Dda1, DET1- and DDB1-associated protein 1, Mus musculus

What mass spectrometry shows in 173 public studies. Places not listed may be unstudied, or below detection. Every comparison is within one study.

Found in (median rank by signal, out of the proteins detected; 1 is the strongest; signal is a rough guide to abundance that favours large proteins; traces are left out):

hepatoma cells — rank 1600 of 8600 (1 study)
astrocytes — rank 1800 of 6200 (1 study)
small intestine — rank 2000 of 5200 (1 study)
neuroblastoma tumor — rank 2600 of 8200 (2 studies, 1900 to 3300)
microglia — rank 2400 of 6700 (4 studies, 2100 to 4800)
morula — rank 1800 of 3300 (1 study)
spinal cord stem cell cultures — rank 2200 of 4900 (1 study)
KPK cells — rank 2000 of 3700 (1 study)
mammary tumor cells — rank 1800 of 2700 (1 study)
CD8+ T cells — rank 2800 of 6700 (10 studies, middle half 2200 to 3300)
T cells — rank 2900 of 6800 (2 studies, 2100 to 3700)
activated splenocytes — rank 2500 of 5000 (1 study)
Neuro-2a cells — rank 3000 of 7200 (2 studies)
B16-F10 cells — rank 3000 of 7400 (1 study)
CD4+ T cells — rank 3000 of 7100 (7 studies, 1600 to 4100)
MII oocytes — rank 2600 of 5200 (2 studies)
hematopoietic progenitor cells — rank 2900 of 6600 (1 study)
lens — rank 2000 of 3200 (1 study)
lung tumor — rank 2700 of 5500 (1 study)
Paneth cells — rank 2400 of 4600 (1 study)
Paneth cells (Mus musculus with Salmonella enterica) — rank 2500 of 4600 (1 study)
small cell lung cancer cells — rank 2800 of 5700 (1 study)
KP-1 cells — rank 2200 of 3600 (1 study)
embryonic cerebral cortex — rank 2900 of 6200 (2 studies, 2600 to 3200)
embryonic stem cells — rank 2900 of 5700 (12 studies, middle half 2400 to 3400)
intestine — rank 3100 of 6000 (2 studies, 2100 to 4100)
BV-2 cells — rank 3100 of 6200 (3 studies, 2400 to 3200)
pancreatic cancer cells — rank 3400 of 7100 (1 study)
fibroblasts — rank 3600 of 7900 (1 study)
mast cells — rank 3300 of 6600 (1 study)
MutuDC cells — rank 3300 of 6400 (1 study)
retina — rank 2800 of 4800 (5 studies, 2100 to 3200)
late 1-cell embryo — rank 3000 of 5200 (2 studies, 2800 to 3200)
muscle stem cells — rank 3200 of 5900 (2 studies, 2600 to 3800)
Pfa1 cells — rank 2700 of 4100 (1 study)
pancreatic cancer organoids — rank 3000 of 5100 (1 study)
Ba/F3 cells — rank 3200 of 5700 (1 study)
lymph node T cells — rank 3500 of 7000 (1 study)
marginal zone B cells — rank 3000 of 4900 (1 study)
splenic marginal zone B cells — rank 3000 of 4900 (1 study)
skin fibroblasts — rank 3100 of 5400 (1 study)
kidney — rank 3500 of 6700 (4 studies, 1300 to 7300)
ML-1 cells — rank 3600 of 7000 (1 study)
large intestine — rank 3700 of 7300 (1 study)
pluripotent stem cells — rank 3600 of 7000 (1 study)
cortical neurons — rank 3600 of 6900 (3 studies, 2100 to 4100)
B16 cells — rank 3300 of 5600 (1 study)
cortex — rank 3600 of 6700 (1 study)
colon — rank 4100 of 8800 (3 studies, 2600 to 4500)
podocytes — rank 3800 of 7400 (1 study)
spermatocytes — rank 3800 of 7000 (1 study)
blood progenitor cells — rank 4100 of 8300 (1 study)
Th2 cells — rank 3800 of 7200 (2 studies, 3500 to 4200)
round spermatids — rank 3600 of 6100 (2 studies, 3000 to 4200)
thymus — rank 4200 of 7900 (2 studies, 3700 to 4700)
mIMCD3 cells — rank 3500 of 5400 (1 study)
colon epithelial cells — rank 4000 of 7300 (2 studies, 3500 to 4600)
BMA3.1A7 cells — rank 3600 of 5500 (1 study)
embryonic fibroblasts — rank 4000 of 6800 (13 studies, middle half 3700 to 4400)
bone marrow-derived macrophages — rank 3900 of 6500 (3 studies, 3600 to 4900)
γδT17 cells — rank 3800 of 6100 (1 study)
gonadal adipose tissue — rank 3900 of 6400 (1 study)
RAW264.7 cells — rank 3700 of 5700 (2 studies, 3500 to 3900)
liver — rank 4300 of 7300 (11 studies, middle half 4000 to 4600)
CGR8 cells — rank 3900 of 6000 (1 study)
MIN6 cells — rank 4600 of 8300 (1 study)
pancreatic islets — rank 4300 of 7200 (2 studies, 4000 to 4500)
cerebellum — rank 4200 of 6800 (2 studies, 3800 to 4600)
LLC cells — rank 3800 of 5500 (1 study)
splenic red pulp macrophages — rank 4100 of 6400 (1 study)
bone marrow inflammatory monocytes — rank 4200 of 6700 (1 study)
activated B cells — rank 4500 of 7800 (2 studies, 3600 to 5400)
testis — rank 4700 of 8600 (3 studies, 3000 to 5700)
hippocampus — rank 4300 of 6800 (3 studies, 3800 to 5100)
peritoneal macrophages — rank 4300 of 6800 (1 study)
prefrontal cortex — rank 4200 of 6400 (1 study)
spermatogonia — rank 4500 of 7300 (1 study)
cytotoxic T cells — rank 4300 of 6700 (4 studies, 2900 to 4500)
J774A.1 cells — rank 4100 of 5900 (1 study)
posterior presomitic mesoderm — rank 4600 of 7400 (1 study)
heart — rank 4100 of 6000 (1 study)
cerebral cortex — rank 4300 of 6500 (2 studies, 4200 to 4500)
liver sinusoidal endothelial cells — rank 4300 of 6500 (1 study)
dorsal root ganglion — rank 5200 of 8800 (2 studies, 4900 to 5400)
subcutaneous white adipose tissue — rank 4600 of 7100 (2 studies, 4000 to 5200)
somites — rank 4800 of 7500 (1 study)
anterior presomitic mesoderm — rank 4800 of 7500 (1 study)
Hepa 1-6 cells — rank 4900 of 7800 (1 study)
IMG microglial cells — rank 5100 of 8100 (1 study)
lung — rank 5300 of 8300 (2 studies, 4800 to 5700)
spleen — rank 5300 of 8400 (2 studies, 4900 to 5700)
lung fibroblasts — rank 4900 of 7100 (1 study)
thalamus — rank 5600 of 8800 (1 study)
kidney glomerulus — rank 5600 of 8800 (1 study)
spinal cord macrophages — rank 5600 of 8400 (1 study)
pancreas — rank 5400 of 7900 (1 study)
brain — rank 6000 of 9400 (3 studies, 4000 to 6400)
ovary — rank 5500 of 7900 (1 study)
glomeruli — rank 6300 of 9700 (1 study)
subcutaneous adipose tissue — rank 6000 of 8700 (1 study)
visceral adipose tissue — rank 6000 of 8700 (1 study)

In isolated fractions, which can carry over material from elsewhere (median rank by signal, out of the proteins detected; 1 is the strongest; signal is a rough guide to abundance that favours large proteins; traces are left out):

bone marrow, cytoplasm — rank 2100 of 8000 (1 study)

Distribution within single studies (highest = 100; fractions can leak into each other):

blastocyst 100, MII oocytes 94, late 1-cell embryo 64, morula 52, down to 4-cell embryo 25
microglia 100, BV-2 cells 46, cultured microglia 7
small intestine 100, kidney 65, large intestine 59, brain 59, down to lung 35

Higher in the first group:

activated vs naive, in primary B cells from mouse lymph nodes: 6.7-fold (n=3)
LPS and IL-4 (24 h) vs naive, in CD19+ B cells sorted from lymph nodes of adult C57BL/6 mice: 4.8-fold (n=3)
anti-CD40 + IL-4 (40 h) vs naive, in B cells purified from lymph nodes of adult C57BL/6 mice: 5.8-fold (n=3)
anti-IgM + anti-CD40 (40 h) vs naive, in B cells purified from lymph nodes of adult C57BL/6 mice: 4.5-fold (n=3)
anti-IgM + anti-CD40 + IL-4 (40 h) vs naive, in B cells purified from lymph nodes of adult C57BL/6 mice: 5.2-fold (n=3)
48 h of epiblast-like cell induction vs untreated, in mouse embryonic stem cells (E14TG2a) differentiated towards epiblast-like cells: 1.6-fold (n=4)
wild-type Citrobacter rodentium infection vs uninfected, in intestinal epithelial cells isolated from the colon of mice: 1.5-fold (n=2)
postnatal day 30 vs postnatal day 1, wild type, in whole lenses of postnatal day 30 C57BL/6J mice vs whole lenses of postnatal day 1 C57BL/6J mice: 1.5-fold (n=3)
Psmb7 knockout vs ROSA control knockout, both stimulated with LPS, in RAW264.7-Dox-Cas9 mouse macrophage cells with Cas9 induced by doxycycline: 1.9-fold (n=3)
early pachytene vs zygotene spermatocytes, in sorted male germ cells from mouse testis: 1.5-fold (n=3)

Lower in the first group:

4 weeks vs 1 week of age, in brain of C57BL/6J mice: 3-fold (n=9)
NMDA-induced chemical LTD vs untreated, in primary cortical neurons cultured from E16.5 C57BL/6 mouse embryos: 1.4-fold (n=4)
2iL to serum/LIF for 1 day vs 2iL, in mouse E14Tg2a embryonic stem cells: quantified only in 2iL ground state (n=3)
Elp3 knockout vs control, both DMSO, in mouse EPP2 pancreatic cancer cells with doxycycline-induced Cas9: 1.6-fold (n=5)
50 nM rapamycin (40 h) vs DMSO in Ctu1 knockout cells, in mouse EPP2 pancreatic cancer cells with doxycycline-induced Cas9: 1.7-fold (n=5)
72 h vs 0 h, in mouse embryonic stem cell-derived gastruloids: 1.6-fold (n=3)
120 h vs 0 h, in mouse embryonic stem cell-derived gastruloids: 1.8-fold (n=3)
6-AN/Cys@ZIF-8 (24 h) vs untreated, in mouse Hepa1-6 hepatoma cells: 1.8-fold (n=4)
4 weeks vs 1 week of age, in kidney of C57BL/6J mice: 3.7-fold (n=10)
osmotic stress (sucrose 450 mosm/L, 24 h) vs control medium, both mock transfected, in mouse embryonic fibroblast (MEF) cells: 3.5-fold (n=5)
osmotic stress (sucrose 450 mosm/L, 24 h) vs control medium, both Bpgm knockdown, in mouse embryonic fibroblast (MEF) cells: 3.7-fold (n=5)
24 h 2D culture of primary hepatocytes vs whole liver, in primary hepatocytes isolated from liver of adult male C57BL/6NTac mice and 2D-cultured vs liver of adult male C57BL/6NTac mice: 2.2-fold (n=8)
zygotene vs leptotene spermatocytes, in sorted male germ cells from mouse testis: 1.7-fold (n=3)
4 weeks vs 1 week of age, in spleen of C57BL/6J mice: 1.6-fold (n=10)
fluvastatin pre-treatment vs none, both LPS + IL-4 in normal medium, in splenic B cells from adult C57BL/6J mice: 1.5-fold (n=4)
hypoxia vs normoxia, wild type, in murine T cells: 1.7-fold (n=4)

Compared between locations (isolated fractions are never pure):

pDC vs cDC1, in Mus musculus: 3-fold higher (n=4)

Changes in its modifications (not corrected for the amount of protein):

S33 phosphorylation (Q9D9Z5): EPO vs untreated, wild-type JAK2, in mouse Ba/F3 pro-B cells expressing JAK2: 2.5-fold higher (n=4)
S33 phosphorylation (Q9D9Z5): ruxolitinib and EPO vs EPO alone, wild-type JAK2, in mouse Ba/F3 pro-B cells expressing JAK2: 1.7-fold lower (n=4)
S95 phosphorylation (Q9D9Z5): JAK2 V617F vs wild-type JAK2, both untreated, in mouse Ba/F3 pro-B cells expressing JAK2: 1.9-fold lower (n=4)
S95 phosphorylation (Q9D9Z5): Fgfr2 lacking exon 18 overexpression vs GFP, in mouse NMuMG mammary epithelial cells stably expressing the indicated construct: 1.7-fold lower (n=4)
S95 phosphorylation (Q9D9Z5): Fgfr2 lacking exon 18 fused to Bicc1 vs full-length Fgfr2 fused to Bicc1, in mouse NMuMG mammary epithelial cells stably expressing the indicated construct: 1.6-fold lower (n=3)